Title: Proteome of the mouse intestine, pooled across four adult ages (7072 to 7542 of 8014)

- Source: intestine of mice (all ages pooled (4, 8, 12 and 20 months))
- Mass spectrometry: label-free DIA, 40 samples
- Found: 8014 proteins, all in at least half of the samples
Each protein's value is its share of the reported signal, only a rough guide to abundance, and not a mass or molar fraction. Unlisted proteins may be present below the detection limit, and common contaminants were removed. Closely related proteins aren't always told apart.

7072. Men1  2 ppm
7073. Tcp11l2  2 ppm, detected in 34 of 40
7074. Rnf25  2 ppm, detected in 38 of 40
7075. Mon1b  2 ppm, detected in 35 of 40
7076. Mgrn1  1.9 ppm, detected in 36 of 40
7077. Bcr  1.9 ppm
7078. Prdm2  1.9 ppm, detected in 23 of 40
7079. C2cd2  1.9 ppm, detected in 32 of 40
7080. Adamtsl5  1.9 ppm, detected in 39 of 40
7081. Slc7a9  1.9 ppm, detected in 26 of 40
7082. Helb  1.9 ppm, detected in 36 of 40
7083. Edem2  1.9 ppm, detected in 36 of 40
7084. Entpd4  1.9 ppm, detected in 35 of 40
7085. Ncoa2  1.9 ppm
7086. Gabpb2  1.9 ppm, detected in 37 of 40
7087. Bltp1  1.9 ppm, detected in 38 of 40
7088. Dennd2b  1.9 ppm, detected in 37 of 40
7089. Ptprs  1.9 ppm, detected in 30 of 40
7090. Elf2  1.9 ppm, detected in 35 of 40
7091. Foxf1  1.9 ppm
7092. Klhl22  1.9 ppm, detected in 38 of 40
7093. Rbm45  1.9 ppm, detected in 34 of 40
7094. Ap4s1  1.9 ppm, detected in 38 of 40
7095. Pigq  1.9 ppm, detected in 34 of 40
7096. Ube2q2  1.9 ppm, detected in 37 of 40
7097. Sbspon  1.9 ppm, detected in 36 of 40
7098. Mfsd6  1.9 ppm, detected in 34 of 40
7099. Pank2  1.9 ppm
7100. Hps5  1.9 ppm
7101. Obp1b  1.9 ppm, detected in 21 of 40
7102. Rmdn2  1.9 ppm
7103. Ccdc86  1.9 ppm, detected in 36 of 40
7104. Taf6l  1.9 ppm, detected in 34 of 40
7105. Xaf1  1.9 ppm
7106. Fosl2  1.9 ppm, detected in 34 of 40
7107. Parvb  1.9 ppm, detected in 39 of 40
7108. Wwox  1.9 ppm, detected in 32 of 40
7109. Caskin2  1.9 ppm
7110. Ccdc88b  1.9 ppm
7111. Eri1  1.9 ppm, detected in 33 of 40
7112. Pusl1  1.9 ppm, detected in 36 of 40
7113. Ighv1-39  1.9 ppm, detected in 38 of 40
7114. Arl6ip4  1.9 ppm, detected in 39 of 40
7115. Thbs3  1.9 ppm
7116. Brms1l  1.9 ppm, detected in 26 of 40
7117. Zdhhc17  1.9 ppm
7118. Gna14  1.9 ppm, detected in 28 of 40
7119. Fbxw17  1.9 ppm, detected in 35 of 40
7120. Notch2  1.9 ppm
7121. Eif2ak3  1.9 ppm, detected in 33 of 40
7122. Crim1  1.9 ppm, detected in 36 of 40
7123. Zfp36l2  1.9 ppm, detected in 33 of 40
7124. Gbp5  1.9 ppm
7125. Ppp1r37  1.9 ppm
7126. Alg3  1.9 ppm, detected in 37 of 40
7127. Galnt14  1.9 ppm, detected in 37 of 40
7128. Vamp1  1.9 ppm, detected in 29 of 40
7129. Lzts3  1.9 ppm, detected in 35 of 40
7130. Dnase1  1.9 ppm, detected in 35 of 40
7131. Klf3  1.9 ppm, detected in 26 of 40
7132. Mmp2  1.9 ppm
7133. Clec6a  1.8 ppm, detected in 37 of 40
7134. Rab11fip4  1.8 ppm, detected in 33 of 40
7135. Klf13  1.8 ppm, detected in 38 of 40
7136. Cdk5rap2  1.8 ppm, detected in 38 of 40
7137. Ulk3  1.8 ppm, detected in 27 of 40
7138. Rc3h1  1.8 ppm, detected in 39 of 40
7139. Casd1  1.8 ppm, detected in 36 of 40
7140. Braf  1.8 ppm, detected in 28 of 40
7141. Pgap3  1.8 ppm, detected in 23 of 40
7142. Abcg3  1.8 ppm, detected in 38 of 40
7143. Prpf39  1.8 ppm, detected in 32 of 40
7144. Uhrf2  1.8 ppm, detected in 37 of 40
7145. Tm7sf3  1.8 ppm, detected in 36 of 40
7146. Plxna2  1.8 ppm, detected in 39 of 40
7147. Odf2  1.8 ppm, detected in 39 of 40
7148. Ablim2  1.8 ppm, detected in 37 of 40
7149. Ddx19b  1.8 ppm
7150. Nrm  1.8 ppm, detected in 27 of 40
7151. Map4k4  1.8 ppm
7152. Manea  1.8 ppm, detected in 39 of 40
7153. Ctnnal1  1.8 ppm
7154. Ptpn3  1.8 ppm, detected in 37 of 40
7155. Mill2  1.8 ppm, detected in 38 of 40
7156. Dph5  1.8 ppm, detected in 29 of 40
7157. Mtmr14  1.8 ppm, detected in 39 of 40
7158. Cks1b  1.8 ppm, detected in 29 of 40
7159. Ctc1  1.8 ppm, detected in 34 of 40
7160. Mief1  1.8 ppm, detected in 38 of 40
7161. Fam120c  1.8 ppm, detected in 32 of 40
7162. Nhsl1  1.8 ppm, detected in 37 of 40
7163. Pacc1  1.8 ppm, detected in 38 of 40
7164. Katnb1  1.8 ppm
7165. Ncs1  1.8 ppm, detected in 33 of 40
7166. C8a  1.8 ppm, detected in 30 of 40
7167. Plekhg3  1.8 ppm, detected in 32 of 40
7168. Trak1  1.8 ppm, detected in 39 of 40
7169. Kif16b  1.8 ppm, detected in 37 of 40
7170. Unk  1.8 ppm
7171. Speg  1.8 ppm, detected in 35 of 40
7172. Vasn  1.8 ppm
7173. Polr3d  1.8 ppm, detected in 33 of 40
7174. Hmbox1  1.8 ppm, detected in 38 of 40
7175. Trmt11  1.8 ppm, detected in 37 of 40
7176. Mbp  1.8 ppm, detected in 35 of 40
7177. Vps8  1.8 ppm, detected in 37 of 40
7178. Gins4  1.8 ppm
7179. Plxdc2  1.8 ppm
7180. Tnk1  1.8 ppm
7181. Sim1  1.8 ppm, detected in 39 of 40
7182. Carnmt1  1.8 ppm, detected in 37 of 40
7183. Itpka  1.8 ppm, detected in 37 of 40
7184. Akt3  1.8 ppm
7185. Slco3a1  1.8 ppm, detected in 32 of 40
7186. Fam83f  1.8 ppm
7187. Jmjd7  1.8 ppm, detected in 28 of 40
7188. Rfx1  1.7 ppm, detected in 39 of 40
7189. Alg10b  1.7 ppm, detected in 34 of 40
7190. Pacs2  1.7 ppm
7191. Tpcn1  1.7 ppm, detected in 38 of 40
7192. Itpkb  1.7 ppm, detected in 32 of 40
7193. Stbd1  1.7 ppm, detected in 32 of 40
7194. Ckmt2  1.7 ppm, detected in 37 of 40
7195. Traf3ip2  1.7 ppm, detected in 31 of 40
7196. Lrrc66  1.7 ppm, detected in 36 of 40
7197. Nfkbie  1.7 ppm
7198. Igkv10-94  1.7 ppm, detected in 36 of 40
7199. Asap1  1.7 ppm, detected in 33 of 40
7200. Kif15  1.7 ppm
7201. Cyp3a41a  1.7 ppm, detected in 23 of 40
7202. Xpa  1.7 ppm, detected in 38 of 40
7203. Lto1  1.7 ppm, detected in 35 of 40
7204. Snx13  1.7 ppm, detected in 31 of 40
7205. Stk16  1.7 ppm
7206. Wdr83  1.7 ppm, detected in 36 of 40
7207. Sgk2  1.7 ppm, detected in 37 of 40
7208. R3hdm1  1.7 ppm, detected in 34 of 40
7209. Kank1  1.7 ppm, detected in 38 of 40
7210. Adgra2  1.7 ppm
7211. Themis3  1.7 ppm, detected in 34 of 40
7212. Ncoa3  1.7 ppm, detected in 39 of 40
7213. Rpp14  1.7 ppm, detected in 36 of 40
7214. Etnk1  1.7 ppm, detected in 39 of 40
7215. Cdc27  1.7 ppm, detected in 30 of 40
7216. Yae1d1  1.7 ppm, detected in 39 of 40
7217. Crtap  1.7 ppm, detected in 38 of 40
7218. Ipo13  1.7 ppm, detected in 37 of 40
7219. Ttc7b  1.7 ppm, detected in 39 of 40
7220. Rcbtb1  1.7 ppm, detected in 31 of 40
7221. Rtn4rl2  1.7 ppm, detected in 32 of 40
7222. Kntc1  1.7 ppm, detected in 37 of 40
7223. Smc6  1.7 ppm, detected in 23 of 40
7224. Wdr47  1.7 ppm
7225. Ighv2-5  1.7 ppm, detected in 39 of 40
7226. Parvg  1.7 ppm, detected in 32 of 40
7227. Q9CWB7, Glutaredoxin-like protein C5orf63 homolog  1.7 ppm
7228. Phlpp2  1.7 ppm, detected in 39 of 40
7229. Nfx1  1.7 ppm
7230. Gdap2  1.7 ppm
7231. Atf2  1.7 ppm, detected in 35 of 40
7232. Polr3a  1.7 ppm
7233. Prkdc  1.7 ppm
7234. Adcy9  1.7 ppm
7235. Bdh2  1.7 ppm, detected in 33 of 40
7236. Tmem208  1.7 ppm, detected in 37 of 40
7237. Oas3  1.7 ppm, detected in 39 of 40
7238. Hoga1  1.7 ppm, detected in 27 of 40
7239. Smg8  1.6 ppm, detected in 38 of 40
7240. Fgd2  1.6 ppm
7241. Srpk2  1.6 ppm
7242. Capn9  1.6 ppm, detected in 31 of 40
7243. Mpv17l2  1.6 ppm, detected in 34 of 40
7244. Cacul1  1.6 ppm, detected in 33 of 40
7245. Med27  1.6 ppm, detected in 37 of 40
7246. Pgap4  1.6 ppm, detected in 35 of 40
7247. Cmss1  1.6 ppm, detected in 33 of 40
7248. Pex10  1.6 ppm, detected in 30 of 40
7249. Dnajc28  1.6 ppm, detected in 37 of 40
7250. Noc4l  1.6 ppm, detected in 38 of 40
7251. Adam15  1.6 ppm, detected in 39 of 40
7252. Nefl  1.6 ppm, detected in 35 of 40
7253. Mast4  1.6 ppm
7254. Ube3b  1.6 ppm, detected in 31 of 40
7255. Clstn1  1.6 ppm, detected in 33 of 40
7256. Plat  1.6 ppm, detected in 34 of 40
7257. Elmod2  1.6 ppm, detected in 29 of 40
7258. Klkb1  1.6 ppm
7259. Cdca7  1.6 ppm, detected in 29 of 40
7260. Gas6  1.6 ppm, detected in 33 of 40
7261. Mppe1  1.6 ppm, detected in 39 of 40
7262. Slc41a3  1.6 ppm, detected in 37 of 40
7263. Pip5k1b  1.6 ppm, detected in 35 of 40
7264. Dock10  1.6 ppm
7265. Rassf5  1.6 ppm, detected in 30 of 40
7266. Igkv4-68  1.6 ppm, detected in 21 of 40
7267. Polr1a  1.6 ppm, detected in 35 of 40
7268. Gpatch4  1.6 ppm
7269. Ctbs  1.6 ppm
7270. Ptprm  1.6 ppm, detected in 39 of 40
7271. Ezh1  1.6 ppm
7272. Lama1  1.6 ppm
7273. Caap1  1.6 ppm
7274. Ip6k1  1.6 ppm, detected in 32 of 40
7275. Zfpm1  1.6 ppm, detected in 36 of 40
7276. Kifap3  1.6 ppm, detected in 39 of 40
7277. Ezh2  1.6 ppm
7278. Snx20  1.6 ppm
7279. Usp40  1.6 ppm, detected in 39 of 40
7280. Hltf  1.6 ppm
7281. Degs1  1.6 ppm, detected in 39 of 40
7282. Cnep1r1  1.6 ppm, detected in 33 of 40
7283. Pign  1.6 ppm, detected in 35 of 40
7284. Nek6  1.5 ppm, detected in 29 of 40
7285. Plod1  1.5 ppm, detected in 37 of 40
7286. Tbc1d14  1.5 ppm, detected in 30 of 40
7287. B3GNT2  1.5 ppm
7288. Phospho2  1.5 ppm
7289. Stk11  1.5 ppm, detected in 26 of 40
7290. Ighv8-8  1.5 ppm, detected in 28 of 40
7291. Cep131  1.5 ppm, detected in 38 of 40
7292. Patl1  1.5 ppm
7293. Abi2  1.5 ppm, detected in 35 of 40
7294. Ssh1  1.5 ppm, detected in 32 of 40
7295. Malt1  1.5 ppm, detected in 33 of 40
7296. Tbc1d23  1.5 ppm
7297. Irak1  1.5 ppm, detected in 37 of 40
7298. F13b  1.5 ppm, detected in 39 of 40
7299. Scarf2  1.5 ppm, detected in 39 of 40
7300. Ltc4s  1.5 ppm, detected in 25 of 40
7301. Bicdl2  1.5 ppm, detected in 39 of 40
7302. Mark3  1.5 ppm
7303. Dipk2a  1.5 ppm, detected in 39 of 40
7304. Sirt4  1.5 ppm, detected in 34 of 40
7305. Taf5l  1.5 ppm, detected in 36 of 40
7306. Colec12  1.5 ppm, detected in 36 of 40
7307. D030056L22Rik  1.5 ppm, detected in 38 of 40
7308. Zfp36l1  1.5 ppm, detected in 33 of 40
7309. Blnk  1.5 ppm, detected in 35 of 40
7310. Ncoa7  1.5 ppm, detected in 35 of 40
7311. Cftr  1.5 ppm, detected in 34 of 40
7312. Traf6  1.5 ppm, detected in 39 of 40
7313. Slc5a9  1.5 ppm, detected in 36 of 40
7314. Ankrd40  1.5 ppm
7315. Ranbp6  1.5 ppm, detected in 35 of 40
7316. Bloc1s6  1.5 ppm, detected in 35 of 40
7317. Gtpbp10  1.5 ppm, detected in 38 of 40
7318. Fry  1.5 ppm
7319. Dio1  1.5 ppm, detected in 34 of 40
7320. Slc2a13  1.5 ppm, detected in 30 of 40
7321. Znf219  1.5 ppm, detected in 38 of 40
7322. Flvcr1  1.5 ppm, detected in 28 of 40
7323. Ing2  1.5 ppm
7324. Zbtb40  1.5 ppm, detected in 29 of 40
7325. Ammecr1l  1.5 ppm, detected in 26 of 40
7326. Naip5  1.5 ppm, detected in 38 of 40
7327. Itpr2  1.5 ppm
7328. Sirt7  1.5 ppm, detected in 36 of 40
7329. Tle4  1.5 ppm, detected in 35 of 40
7330. Dhx58  1.5 ppm, detected in 36 of 40
7331. Scube1  1.5 ppm
7332. Spata13  1.5 ppm, detected in 38 of 40
7333. Calhm6  1.4 ppm, detected in 35 of 40
7334. Znf609  1.4 ppm, detected in 33 of 40
7335. Banp  1.4 ppm
7336. Lifr  1.4 ppm, detected in 37 of 40
7337. Nacad  1.4 ppm, detected in 32 of 40
7338. Uvssa  1.4 ppm, detected in 29 of 40
7339. Ces1b  1.4 ppm, detected in 32 of 40
7340. Slc35a2  1.4 ppm, detected in 30 of 40
7341. Setdb1  1.4 ppm, detected in 39 of 40
7342. Metap1d  1.4 ppm, detected in 34 of 40
7343. Ccnh  1.4 ppm, detected in 28 of 40
7344. Irf8  1.4 ppm
7345. Cript  1.4 ppm
7346. Snx16  1.4 ppm
7347. Kcnq1  1.4 ppm, detected in 35 of 40
7348. Aqp4  1.4 ppm, detected in 20 of 40
7349. Q9D8L0, Uncharacterized protein C11orf52 homolog  1.4 ppm
7350. Chaf1b  1.4 ppm, detected in 32 of 40
7351. Rbmx2  1.4 ppm, detected in 38 of 40
7352. Vma12  1.4 ppm, detected in 39 of 40
7353. Pank1  1.4 ppm
7354. Arhgap9  1.4 ppm
7355. E2f4  1.4 ppm, detected in 35 of 40
7356. Sirt6  1.4 ppm
7357. Far1  1.4 ppm, detected in 28 of 40
7358. Pstpip1  1.4 ppm, detected in 35 of 40
7359. Tfap4  1.4 ppm, detected in 36 of 40
7360. Scml4  1.4 ppm
7361. Prss3  1.4 ppm, detected in 21 of 40
7362. Slc5a12  1.4 ppm, detected in 28 of 40
7363. Iglc3  1.4 ppm, detected in 20 of 40
7364. Rpain  1.4 ppm, detected in 38 of 40
7365. Nr2c2  1.4 ppm, detected in 34 of 40
7366. Sharpin  1.4 ppm
7367. Arhgap10  1.4 ppm, detected in 38 of 40
7368. Rapgef6  1.4 ppm, detected in 37 of 40
7369. Bfar  1.4 ppm, detected in 37 of 40
7370. Ccdc9b  1.4 ppm, detected in 34 of 40
7371. Ccnl1  1.4 ppm
7372. Rlim  1.4 ppm
7373. Thnsl1  1.4 ppm, detected in 38 of 40
7374. Rpusd3  1.4 ppm, detected in 34 of 40
7375. Zfand3  1.4 ppm
7376. Igkv12-38  1.4 ppm, detected in 32 of 40
7377. Tbx3  1.4 ppm
7378. Kdm1b  1.4 ppm
7379. Cadps  1.4 ppm, detected in 38 of 40
7380. Sipa1  1.4 ppm, detected in 37 of 40
7381. Gpr180  1.4 ppm, detected in 33 of 40
7382. Tnfaip1  1.4 ppm, detected in 33 of 40
7383. Phaf1  1.4 ppm, detected in 23 of 40
7384. Lnx2  1.4 ppm, detected in 33 of 40
7385. Cdkal1  1.4 ppm, detected in 36 of 40
7386. Slc8a2  1.4 ppm, detected in 22 of 40
7387. Cand2  1.4 ppm
7388. Phf8  1.4 ppm, detected in 39 of 40
7389. Kri1  1.4 ppm
7390. Utp11  1.4 ppm, detected in 33 of 40
7391. Tpbg  1.4 ppm
7392. Mideas  1.4 ppm, detected in 35 of 40
7393. Pet100  1.4 ppm, detected in 23 of 40
7394. Ypel5  1.4 ppm, detected in 25 of 40
7395. Mansc1  1.4 ppm, detected in 31 of 40
7396. Scgb1b2  1.4 ppm, detected in 20 of 40
7397. Atf7  1.4 ppm, detected in 30 of 40
7398. Crls1  1.4 ppm, detected in 35 of 40
7399. Il13ra1  1.3 ppm, detected in 38 of 40
7400. Rhof  1.3 ppm, detected in 33 of 40
7401. Pold4  1.3 ppm, detected in 23 of 40
7402. Tmprss2  1.3 ppm, detected in 36 of 40
7403. Dhrsx  1.3 ppm
7404. Polr2m  1.3 ppm, detected in 32 of 40
7405. Lrrc32  1.3 ppm, detected in 38 of 40
7406. Kank3  1.3 ppm, detected in 38 of 40
7407. Usp34  1.3 ppm
7408. Homer3  1.3 ppm, detected in 31 of 40
7409. Dffb  1.3 ppm
7410. Mpnd  1.3 ppm, detected in 34 of 40
7411. Phlda1  1.3 ppm, detected in 38 of 40
7412. Cebpb  1.3 ppm, detected in 29 of 40
7413. Cyp2c29  1.3 ppm, detected in 29 of 40
7414. Fut11  1.3 ppm, detected in 35 of 40
7415. Wrap53  1.3 ppm
7416. Cpsf4  1.3 ppm
7417. Bap1  1.3 ppm, detected in 36 of 40
7418. Serpina3n  1.3 ppm, detected in 35 of 40
7419. Jarid2  1.3 ppm, detected in 36 of 40
7420. Rapgef1  1.3 ppm, detected in 38 of 40
7421. Ddx55  1.3 ppm, detected in 28 of 40
7422. Ptcd1  1.3 ppm
7423. Hace1  1.3 ppm, detected in 36 of 40
7424. Med13  1.3 ppm
7425. Supt7l  1.3 ppm, detected in 35 of 40
7426. N4bp2  1.3 ppm, detected in 38 of 40
7427. Kcnmb1  1.3 ppm, detected in 29 of 40
7428. Igkv9-123  1.3 ppm, detected in 26 of 40
7429. Ercc3  1.3 ppm, detected in 28 of 40
7430. Zng1  1.3 ppm, detected in 38 of 40
7431. Cnot8  1.3 ppm, detected in 36 of 40
7432. Mgmt  1.3 ppm, detected in 35 of 40
7433. Calcoco1  1.3 ppm, detected in 32 of 40
7434. Abca7  1.3 ppm
7435. Polr1b  1.3 ppm, detected in 31 of 40
7436. Zfyve16  1.3 ppm, detected in 38 of 40
7437. Mtg2  1.3 ppm, detected in 36 of 40
7438. Nusap1  1.3 ppm, detected in 24 of 40
7439. Polr1g  1.3 ppm, detected in 32 of 40
7440. Gpx8  1.3 ppm, detected in 33 of 40
7441. Rit1  1.3 ppm
7442. Mad2l1bp  1.3 ppm
7443. Ap5b1  1.3 ppm, detected in 34 of 40
7444. Ahdc1  1.3 ppm, detected in 33 of 40
7445. Arnt  1.3 ppm, detected in 33 of 40
7446. Rgs14  1.3 ppm, detected in 35 of 40
7447. Osbpl5  1.3 ppm, detected in 36 of 40
7448. Ilrun  1.3 ppm
7449. Dok2  1.3 ppm, detected in 37 of 40
7450. Atp9b  1.2 ppm, detected in 31 of 40
7451. Eif4e3  1.2 ppm, detected in 34 of 40
7452. Prex1  1.2 ppm
7453. Lgr4  1.2 ppm, detected in 37 of 40
7454. Dnmbp  1.2 ppm
7455. Pwwp2a  1.2 ppm
7456. Fbxo3  1.2 ppm, detected in 27 of 40
7457. Amotl1  1.2 ppm, detected in 27 of 40
7458. Yaf2  1.2 ppm, detected in 39 of 40
7459. Cep350  1.2 ppm, detected in 37 of 40
7460. Nsun5  1.2 ppm
7461. Ing1  1.2 ppm, detected in 32 of 40
7462. Eral1  1.2 ppm, detected in 37 of 40
7463. Fa2h  1.2 ppm, detected in 24 of 40
7464. Slc22a4  1.2 ppm, detected in 36 of 40
7465. Kif2c  1.2 ppm, detected in 27 of 40
7466. Capn7  1.2 ppm
7467. Ces2b  1.2 ppm, detected in 29 of 40
7468. Prune2  1.2 ppm, detected in 30 of 40
7469. Inpp4b  1.2 ppm, detected in 37 of 40
7470. Arhgap11a  1.2 ppm, detected in 39 of 40
7471. Bud13  1.2 ppm, detected in 39 of 40
7472. Vps54  1.2 ppm, detected in 39 of 40
7473. Zkscan3  1.2 ppm, detected in 36 of 40
7474. Polg2  1.2 ppm, detected in 37 of 40
7475. Pitpnm2  1.2 ppm, detected in 36 of 40
7476. Spice1  1.2 ppm, detected in 33 of 40
7477. Tmem134  1.2 ppm, detected in 34 of 40
7478. Nubpl  1.2 ppm, detected in 34 of 40
7479. Ppp4r4  1.2 ppm
7480. Pamr1  1.2 ppm, detected in 34 of 40
7481. Calca  1.2 ppm, detected in 29 of 40
7482. Spg11  1.2 ppm
7483. Kansl2  1.2 ppm
7484. Sh3bp5l  1.2 ppm, detected in 38 of 40
7485. B3gat3  1.2 ppm, detected in 39 of 40
7486. Xpr1  1.2 ppm, detected in 34 of 40
7487. Fastkd5  1.2 ppm
7488. Lpin2  1.2 ppm, detected in 37 of 40
7489. Entpd6  1.2 ppm, detected in 35 of 40
7490. Polrmt  1.2 ppm, detected in 29 of 40
7491. Igfbp3  1.2 ppm, detected in 28 of 40
7492. Znf24  1.2 ppm, detected in 32 of 40
7493. Klhl20  1.2 ppm, detected in 32 of 40
7494. Igsf9  1.2 ppm, detected in 31 of 40
7495. Fgfr2  1.2 ppm, detected in 29 of 40
7496. Ap4m1  1.2 ppm, detected in 23 of 40
7497. Tada2b  1.2 ppm, detected in 38 of 40
7498. Nus1  1.2 ppm, detected in 38 of 40
7499. Mettl15  1.2 ppm
7500. Senp7  1.2 ppm, detected in 39 of 40
7501. Itm2c  1.1 ppm, detected in 39 of 40
7502. Nsmce3  1.1 ppm, detected in 33 of 40
7503. Tcp11l1  1.1 ppm, detected in 38 of 40
7504. Tdp1  1.1 ppm, detected in 32 of 40
7505. Fam221a  1.1 ppm, detected in 28 of 40
7506. Arid4a  1.1 ppm, detected in 33 of 40
7507. Ddx51  1.1 ppm, detected in 39 of 40
7508. Gm7694  1.1 ppm, detected in 35 of 40
7509. Tnfrsf10b  1.1 ppm, detected in 29 of 40
7510. Polr3e  1.1 ppm
7511. Igkv4-57-1  1.1 ppm, detected in 35 of 40
7512. Apbb2  1.1 ppm, detected in 37 of 40
7513. Shprh  1.1 ppm, detected in 38 of 40
7514. Ybx2  1.1 ppm, detected in 38 of 40
7515. Pyroxd2  1.1 ppm, detected in 31 of 40
7516. Pah  1.1 ppm, detected in 29 of 40
7517. Racgap1  1.1 ppm
7518. Irf4  1.1 ppm
7519. Usp6nl  1.1 ppm, detected in 31 of 40
7520. Gas2l1  1.1 ppm, detected in 26 of 40
7521. Insl5  1.1 ppm, detected in 32 of 40
7522. Slc35e2a  1.1 ppm, detected in 34 of 40
7523. Kit  1.1 ppm, detected in 33 of 40
7524. Dhx34  1.1 ppm, detected in 35 of 40
7525. Arl15  1.1 ppm, detected in 31 of 40
7526. Pex12  1.1 ppm, detected in 26 of 40
7527. Bud23  1.1 ppm, detected in 35 of 40
7528. Cebpz  1.1 ppm, detected in 39 of 40
7529. Tanc1  1.1 ppm, detected in 38 of 40
7530. Dusp6  1.1 ppm, detected in 34 of 40
7531. Bcl2l11  1.1 ppm, detected in 35 of 40
7532. Hsd3b7  1.1 ppm, detected in 38 of 40
7533. Tsen54  1.1 ppm, detected in 28 of 40
7534. Enpp6  1.1 ppm, detected in 27 of 40
7535. Pstk  1.1 ppm, detected in 21 of 40
7536. Tubgcp4  1.1 ppm
7537. Stat5a  1.1 ppm
7538. Unc13d  1.1 ppm
7539. Ifit2  1.1 ppm, detected in 25 of 40
7540. Zfyve9  1.1 ppm, detected in 34 of 40
7541. Accs  1.1 ppm, detected in 28 of 40
7542. Lsamp  1.1 ppm, detected in 36 of 40